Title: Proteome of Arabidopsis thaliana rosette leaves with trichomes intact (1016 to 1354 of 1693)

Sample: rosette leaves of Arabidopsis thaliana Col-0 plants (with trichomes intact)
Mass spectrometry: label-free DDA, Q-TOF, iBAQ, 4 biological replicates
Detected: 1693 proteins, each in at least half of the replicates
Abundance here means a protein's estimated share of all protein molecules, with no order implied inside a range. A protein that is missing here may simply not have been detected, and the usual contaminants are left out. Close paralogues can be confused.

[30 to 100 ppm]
Gene	Description
ABCI6	ABC transporter I family member 6, chloroplastic
ACCT2	Acetyl-CoA acetyltransferase 2
ACLB-1	ATP-citrate synthase beta chain protein 1
ACO1	Aconitate hydratase 1
ACT3/ACT1	Actin-3
AED1	Aspartyl protease AED1
AGAL3	Alpha-galactosidase 3
AGT2	Alanine--glyoxylate aminotransferase 2 homolog 1, mitochondrial
AIM1	Peroxisomal fatty acid beta-oxidation multifunctional protein AIM1
ALATS	Alanine--tRNA ligase
ALDH12A1	Delta-1-pyrroline-5-carboxylate dehydrogenase 12A1, mitochondrial
ALDH6B2	Methylmalonate-semialdehyde dehydrogenase [acylating], mitochondrial
ANN2	Annexin D2
ARGAH1	Arginase 1, mitochondrial
ASE2	Amidophosphoribosyltransferase 2, chloroplastic
At1g07700	Thioredoxin-like 4, chloroplastic
At1g07750	At1g07750/F24B9_13
At1g12230	transaldolase
At1g21670	DPP6 amino-terminal domain protein
At1g21680	DPP6 N-terminal domain-like protein
At1g33600	Leucine-rich repeat (LRR) family protein
At1g47710	Serpin-ZX
At1g48610	Putative DNA-binding protein At1g48610
At1g50450	At1g50450/F11F12_20
At1g62780	Dimethylallyl, adenosine tRNA methylthiotransferase
At1g64710	Alcohol dehydrogenase-like 4
At1g67360	REF/SRPP-like protein At1g67360
At1g70820	phosphoglucomutase (alpha-D-glucose-1,6-bisphosphate-dependent)
At1g74640	Alpha/beta-Hydrolases superfamily protein
At1g78820	EP1-like glycoprotein 1
At2g18110	Elongation factor 1-delta 2
At2g25310	ER membrane protein complex subunit-like protein (DUF2012)
At2g25970	F17H15.1/F17H15.1
At2g33255	Haloacid dehalogenase-like hydrolase domain-containing protein At2g33255
At2g36580	Pyruvate kinase
At2g37400	At2g37400
At2g44640	Expressed protein
At2g47710	Adenine nucleotide alpha hydrolases-like superfamily protein
At3g02880	Probable inactive receptor kinase At3g02880
At3g12260	NADH dehydrogenase [ubiquinone] 1 alpha subcomplex subunit 6
At3g15020	Malate dehydrogenase 2, mitochondrial
At3g19340	Aminopeptidase (DUF3754)
At3g27570	Sucrase/ferredoxin-like family protein
At3g28220	AT3g28220/T19D11_3
At3g28300/At3g28290	UPF0496 protein At3g28300
At3g45770	Enoyl-[acyl-carrier-protein] reductase, mitochondrial
At3g49470	Nascent polypeptide-associated complex subunit alpha-like protein 2
At3g52990	Pyruvate kinase
At3g62120	Proline--tRNA ligase, cytoplasmic
At4g12290	Amine oxidase
At4g12590	ER membrane protein complex subunit 3
At4g17560	Large ribosomal subunit protein bL19cz
At4g26910	Dihydrolipoyllysine-residue succinyltransferase component of 2-oxoglutarate dehydrogenase complex 2, mitochondrial
At4g34450	Coatomer subunit gamma
At4g36195	Prolyl carboxypeptidase like protein
At4g37560	Acetamidase/Formamidase family protein
At5g08100	Isoaspartyl peptidase/L-asparaginase 1
At5g08570	Pyruvate kinase
At5g12950	Proline-tRNA ligase (DUF1680)
At5g13200	GEM-like protein 5
At5g14590	Isocitrate dehydrogenase [NADP], chloroplastic/mitochondrial
At5g17530	phosphoglucomutase (alpha-D-glucose-1,6-bisphosphate-dependent)
At5g19370	Rhodanese-like/PpiC domain-containing protein 12, chloroplastic
At5g25754	Eukaryotic translation initiation factor 3 subunit L
At5g27470	Serine--tRNA ligase, cytoplasmic
At5g36230	ARM repeat superfamily protein
At5g45170	At5g45170
At5g47840	Adenylate kinase 2, chloroplastic
At5g48960	HAD-superfamily hydrolase, subfamily IG, 5'-nucleotidase
ATS3B	Embryo-specific protein ATS3B
AXS2	UDP-D-apiose/UDP-D-xylose synthase 2
BAM3	Beta-amylase 3, chloroplastic
BCAT3	Branched-chain-amino-acid aminotransferase 3, chloroplastic
BCAT5	Branched-chain-amino-acid aminotransferase 5, chloroplastic
BG2	Glucan endo-1,3-beta-glucosidase, acidic isoform
BGAL6	Beta-galactosidase 6
BGLC1	Glycosyl hydrolase family protein
BGLU23	Beta-glucosidase 23
BIP2	Heat shock 70 kDa protein BIP2
BLP2	Putative acetyl-CoA carboxylase biotin-containing subunit
BXL6	Probable beta-D-xylosidase 6
CAD4	Cinnamyl alcohol dehydrogenase 4
CARB	Carbamoyl phosphate synthase arginine-specific large chain, chloroplastic
CCB1	Protein COFACTOR ASSEMBLY OF COMPLEX C SUBUNIT B CCB1, chloroplastic
CCT1	T-complex protein 1 subunit alpha
CCT2	T-complex protein 1 subunit beta
CCT4	T-complex protein 1 subunit delta
CCT5	T-complex protein 1 subunit epsilon
CCT6A/CCT6B	T-complex protein 1 subunit zeta 1
CCT8	T-complex protein 1 subunit theta
CDSP32	Thioredoxin-like protein CDSP32, chloroplastic
CHS	Chalcone synthase
CIP1	COP1-interactive protein 1
CLH1	Chlorophyllase-1
CLPP2	ATP-dependent Clp protease proteolytic subunit 2, mitochondrial
CML27	Probable calcium-binding protein CML27
CRL2	At2g33600
CRR41	Protein CHLORORESPIRATORY REDUCTION 41, chloroplastic
CRR9	At4g21445
CSY3	Citrate synthase 3, peroxisomal
CYC1-1	Cytochrome c1 1, heme protein, mitochondrial
CYP19-3	Peptidyl-prolyl cis-trans isomerase CYP19-3
CYP83A1	Cytochrome P450 83A1
CYP83B1	Cytochrome P450 83B1
CYP97B3	Cytochrome P450 97B3, chloroplastic
CYP97C1	Carotene epsilon-monooxygenase, chloroplastic
CYTC-2	Cytochrome c-2
DAP1	AT5g60160/f15l12_20
DAPB1	4-hydroxy-tetrahydrodipicolinate reductase 1, chloroplastic
DEGP8	Protease Do-like 8, chloroplastic
DFRA	Dihydroflavonol 4-reductase
DGR2	Protein DUF642 L-GALACTONO-1,4-LACTONE-RESPONSIVE GENE 2
DIM	Delta(24)-sterol reductase
DJ1D	Protein DJ-1 homolog D
DJA7	Molecular chaperone Hsp40/DnaJ family protein
DPE1	4-alpha-glucanotransferase DPE1, chloroplastic/amyloplastic
DRP1A	Phragmoplastin DRP1A
DRP3A	Dynamin-related protein 3A
DRT102	DNA damage-repair/toleration protein DRT102
DTC	Mitochondrial dicarboxylate/tricarboxylate transporter DTC
EDD1	Glycine--tRNA ligase, chloroplastic/mitochondrial 2
EIF(ISO)4G1	Eukaryotic translation initiation factor isoform 4G-1
ELF5A-3	Eukaryotic translation initiation factor 5A-3
EMB1027	Arginine--tRNA ligase, chloroplastic/mitochondrial
EMB1144	Chorismate synthase, chloroplastic
EMB2799	NAD(P)-binding Rossmann-fold superfamily protein
EMB86	Alanine--tRNA ligase, chloroplastic/mitochondrial
ETFA	Electron transfer flavoprotein subunit alpha, mitochondrial
ETFB	Electron transfer flavoprotein subunit beta, mitochondrial
EXL2	Protein EXORDIUM-like 2
EXPA6/EXPA8	Expansin-A6
F11F8_15	FAD/NAD(P)-binding oxidoreductase family protein
F14P3.15	Eukaryotic translation initiation factor 3 subunit M
F18E5.200	AT4g21580/F18E5_200
F18O21_250	Potassium transporter
F24M12.40	soluble epoxide hydrolase
F6D8.18	Signal peptidase I
F6I1.15	At1g16880
FAMT	Farnesoic acid carboxyl-O-methyltransferase
FAX1	Protein FATTY ACID EXPORT 1, chloroplastic
FC2	Ferrochelatase-2, chloroplastic
FFC	Signal recognition particle subunit SRP54, chloroplastic
FKBP15-1/FKBP15-2	Peptidyl-prolyl cis-trans isomerase FKBP15-1
FKBP16-1	Peptidyl-prolyl cis-trans isomerase FKBP16-1, chloroplastic
FSD2	Superoxide dismutase [Fe] 2, chloroplastic
FSD3	Superoxide dismutase [Fe] 3, chloroplastic
FTSZ2-2	Cell division protein FtsZ homolog 2-2, chloroplastic
GAL1	Galactokinase
GC1	Epimerase family protein SDR39U1 homolog, chloroplastic
GDI1	Guanosine nucleotide diphosphate dissociation inhibitor 1
GDI2	Guanosine nucleotide diphosphate dissociation inhibitor 2
GDPD5	Glycerophosphodiester phosphodiesterase GDPD5
GDPDL4	Glycerophosphodiester phosphodiesterase GDPDL4
GEP	Probable glutamyl endopeptidase, chloroplastic
GET3A	ATPase GET3A
GLL23	Inactive GDSL esterase/lipase-like protein 23
GLPK	Glycerol kinase
GRF5	14-3-3-like protein GF14 upsilon
GRXS16	Bifunctional monothiol glutaredoxin-S16, chloroplastic
GSH2	Glutathione synthetase, chloroplastic
GSTU17	Glutathione S-transferase U17
HAT	Zinc finger BED domain-containing protein DAYSLEEPER
HBP1	At1g17100
HEME1	Uroporphyrinogen decarboxylase 1, chloroplastic
HER2	AT5g63620/MBK5_9
HISN1B	ATP phosphoribosyltransferase 2, chloroplastic
HISN2	Histidine biosynthesis bifunctional protein hisIE, chloroplastic
HISN4	Imidazole glycerol phosphate synthase hisHF, chloroplastic
HON5	At1g48620
HPR2	Glyoxylate/hydroxypyruvate reductase A HPR2
HSK	Homoserine kinase
HSP70-1	Heat shock 70 kDa protein 1
HSP70-14/HSP70-15	Heat shock 70 kDa protein 14
HXK1	Hexokinase-1
IBI1	Aspartate--tRNA ligase 2, cytoplasmic
IDH5	Isocitrate dehydrogenase [NAD] catalytic subunit 5, mitochondrial
IMDH2	3-isopropylmalate dehydrogenase 2, chloroplastic
IMPA2	Importin subunit alpha-2
ISA3	Isoamylase 3, chloroplastic
ISPE	4-diphosphocytidyl-2-C-methyl-D-erythritol kinase, chloroplastic
ISPG	4-hydroxy-3-methylbut-2-en-1-yl diphosphate synthase (ferredoxin), chloroplastic
JAL34	Jacalin-related lectin 34
KEA1	K(+) efflux antiporter 1, chloroplastic
KJC1	ADP-glucose pyrophosphorylase family protein
KPNB1	Importin subunit beta-1
KTI5	Kunitz trypsin inhibitor 5
LACS4	Long chain acyl-CoA synthetase 4
LESV	Protein LIKE EARLY STARVATION, chloroplastic
LHCA5	Photosystem I chlorophyll a/b-binding protein 5, chloroplastic
LON1	Lon protease homolog 1, mitochondrial
LTD	Protein LHCP TRANSLOCATION DEFECT
LTP1	Non-specific lipid-transfer protein 1
LYSA2/LYSA1	Diaminopimelate decarboxylase 2, chloroplastic
MAB16.20	Alpha/beta-Hydrolases superfamily protein
MDAR4	Monodehydroascorbate reductase 4, peroxisomal
MEC18.18	Aha1 domain-containing protein
METK4	S-adenosylmethionine synthase 4
Mge2	GrpE protein homolog 2, mitochondrial
MJB24.14	glucose-6-phosphate 1-epimerase
MLP423	MLP-like protein 423
MMT1	Methionine S-methyltransferase
MORF8	Multiple organellar RNA editing factor 8, chloroplastic/mitochondrial
MPA24.10	2-oxoglutarate dehydrogenase, mitochondrial
MQD19.19	Aluminum induced protein with YGL and LRDR motifs
MRO11.7	GPI-anchored adhesin-like protein
MSJ1.22	fructose-bisphosphatase
MSSP2	Monosaccharide-sensing protein 2
MTG10.17	ATP-dependent Clp protease ATP-binding subunit
MTHFR2	Methylenetetrahydrofolate reductase (NADH) 2
NAD-ME1	NAD-dependent malic enzyme 1, mitochondrial
NAD-ME2	NAD-dependent malic enzyme 2, mitochondrial
NAP1;3	Nucleosome assembly protein 1;3
NAT6	Nucleobase-ascorbate transporter 6
NDC1	Alternative NAD(P)H-ubiquinone oxidoreductase C1, chloroplastic/mitochondrial
ndhF	NAD(P)H-quinone oxidoreductase subunit 5, chloroplastic
ndhS	NAD(P)H-quinone oxidoreductase subunit S, chloroplastic
NOP5-2	Probable nucleolar protein 5-2
NSP1/NSP4	Thiohydroximate-O-sulfate sulfur/sulfate-lyase (nitrile-forming) NSP1
NTF2	Nuclear transport factor 2
NTR2	Thioredoxin reductase 2
NUDT3	Nudix hydrolase 3
OASC	Cysteine synthase, mitochondrial
OVA4	Tryptophan--tRNA ligase, chloroplastic/mitochondrial
PAA2	Proteasome subunit alpha type-6-B
PAB2	Polyadenylate-binding protein 2
PAB4	Polyadenylate-binding protein 4
PAB8	Polyadenylate-binding protein 8
PAD1	Proteasome subunit alpha type-7-A
PAE1	Proteasome subunit alpha type-5-A
PAE11	Pectin acetylesterase 11
PAT	Bifunctional aspartate aminotransferase and glutamate/aspartate-prephenate aminotransferase
PATL4	Patellin-4
PCS1	Glutathione gamma-glutamylcysteinyltransferase 1
PDC2	Pyruvate decarboxylase 2
PDIL5-2	Protein disulfide-isomerase 5-2
PDX11	Pyridoxal 5'-phosphate synthase subunit PDX1.1
PEX22	Peroxisome biogenesis protein 22
PFK5	ATP-dependent 6-phosphofructokinase 5, chloroplastic
PFK7/PFK3	ATP-dependent 6-phosphofructokinase 7
PFP-BETA2	Pyrophosphate--fructose 6-phosphate 1-phosphotransferase subunit beta 2
PGDH3	D-3-phosphoglycerate dehydrogenase 3, chloroplastic
PGL3	6-phosphogluconolactonase 3, chloroplastic
PGM1	2,3-bisphosphoglycerate-independent phosphoglycerate mutase 1
PGM2	Probable 2,3-bisphosphoglycerate-independent phosphoglycerate mutase 2
PHB1	Prohibitin-1, mitochondrial
PHOT1	Phototropin-1
PIP	Proline iminopeptidase
PLDDELTA	Phospholipase D delta
PMDH1	Malate dehydrogenase 1, peroxisomal
PNP1	Polyribonucleotide nucleotidyltransferase 1, chloroplastic
PNSB1	Photosynthetic NDH subunit of subcomplex B 1, chloroplastic
PP2AA2	Serine/threonine-protein phosphatase 2A 65 kDa regulatory subunit A beta isoform
PSA3	Photosystem I assembly factor PSA3, chloroplastic
PTAC17	At1g80480
PUR2	Phosphoribosylamine--glycine ligase, chloroplastic
PUR5	Phosphoribosylformylglycinamidine cyclo-ligase, chloroplastic
PYG7	Tetratricopeptide repeat domain-containing protein PYG7, chloroplastic
RABA2C/RABA2B	Ras-related protein RABA2c
RABB1B	Ras-related protein RABB1b
RABD1	Ras-related protein RABD1
RABE1A	Ras-related protein RABE1a
RABG3F	Ras-related protein RABG3f
RBSK	Ribokinase
RCCR	Red chlorophyll catabolite reductase, chloroplastic
RER3	Protein RETICULATA-RELATED 3, chloroplastic
RGGB	RGG repeats nuclear RNA binding protein B
RGP1	UDP-arabinopyranose mutase 1
RH38	DEAD-box ATP-dependent RNA helicase 38
RH56/RH15	DEAD-box ATP-dependent RNA helicase 56
ROQH	NAD(P)-binding Rossmann-fold superfamily protein
RPL10	Large ribosomal subunit protein uL10c
RPL13AA	Large ribosomal subunit protein uL13z
RPL13AD	Large ribosomal subunit protein uL13w
RPN13	26S proteasome regulatory subunit RPN13
RPN2	Dolichyl-diphosphooligosaccharide--protein glycosyltransferase subunit 2
RPN3A	26S proteasome non-ATPase regulatory subunit 3 homolog A
RPN8A/RPN8B	26S proteasome non-ATPase regulatory subunit 7 homolog A
RPN9B	26S proteasome non-ATPase regulatory subunit 13 homolog B
RPS12A	Small ribosomal subunit protein eS12z
rps2	Small ribosomal subunit protein uS2c
RPS3C	Small ribosomal subunit protein uS3x
RPT2A/RPT2B	26S proteasome regulatory subunit 4 homolog A
RPT5A/RPT5B	26S proteasome regulatory subunit 6A homolog A
RPT6A/RPT6B	26S proteasome regulatory subunit 8 homolog A
SAHH2	Adenosylhomocysteinase 2
SAMC1	S-adenosylmethionine carrier 1, chloroplastic/mitochondrial
SAP1	Eukaryotic aspartyl protease family protein
SBE2.2	1,4-alpha-glucan-branching enzyme 2-2, chloroplastic/amyloplastic
SCY1	Preprotein translocase subunit SCY1, chloroplastic
SDH	Sorbitol dehydrogenase
SDP6	Glycerol-3-phosphate dehydrogenase SDP6, mitochondrial
SEC	SecY protein transport family protein
SECE1	Preprotein translocase subunit SECE1
SG1	protein SLOW GREEN 1, chloroplastic
SKS4	At4g22010
SKS6	SKU5-similar 6
SOQ1	Protein SUPPRESSOR OF QUENCHING 1, chloroplastic
SPDSYN1	Spermidine synthase 1
SPS1	Sucrose-phosphate synthase 1
SRRP1	AT3g23700/MYM9_3
SSL4	Protein STRICTOSIDINE SYNTHASE-LIKE 4
SSL9	Protein STRICTOSIDINE SYNTHASE-LIKE 9
STN7	Serine/threonine-protein kinase STN7, chloroplastic
STN8	Serine/threonine-protein kinase STN8, chloroplastic
SUFE1	SufE-like protein 1, chloroplastic/mitochondrial
SYP121	Syntaxin-121
T11I11.160	AT4g34920/F11I11_160
T18D12_110	Initiation factor 4F subunit (DUF1350)
TIC20-II	Protein TIC 20-II, chloroplastic
TIC40	Protein TIC 40, chloroplastic
TIF3A1	Eukaryotic translation initiation factor 3 subunit A
TIF3B1	Eukaryotic translation initiation factor 3 subunit B
TIF3H1	Eukaryotic translation initiation factor 3 subunit H
TOC159	Translocase of chloroplast 159, chloroplastic
TOC75-3	Protein TOC75-3, chloroplastic
TOM20-2	Mitochondrial import receptor subunit TOM20-2
TRN1	Transportin-1
TS1	Threonine synthase 1, chloroplastic
TSB1/TSB2	Tryptophan synthase beta chain 1, chloroplastic
TUBA1	Tubulin alpha-1 chain
TUBB3/TUBB2	Tubulin beta-3 chain
U2A'	U2 small nuclear ribonucleoprotein A'
UBA1	Ubiquitin-activating enzyme E1 1
UBP12	Ubiquitin C-terminal hydrolase 12
UCR1-1/UCR1-2	Cytochrome b-c1 complex subunit Rieske-1, mitochondrial
UGP1	UTP--glucose-1-phosphate uridylyltransferase 1
UGT71B1	UDP-glycosyltransferase 71B1
UGT72B1	UDP-glycosyltransferase 72B1
UGT78D2	Flavonol 3-O-glucosyltransferase
UGT79B2	UDP-glycosyltransferase 79B2
UPP	Uracil phosphoribosyltransferase, chloroplastic
VDE1	Violaxanthin de-epoxidase, chloroplastic
VHA-G2	V-type proton ATPase subunit G2
VPS32.2	Vacuolar protein sorting-associated protein 32 homolog 2
VSP3	Acid phosphatase-like protein
WIN1	Acetylornithine aminotransferase, chloroplastic/mitochondrial
XK1	D-ribulose kinase
XTH4	Xyloglucan endotransglucosylase/hydrolase protein 4
ZEP	Zeaxanthin epoxidase, chloroplastic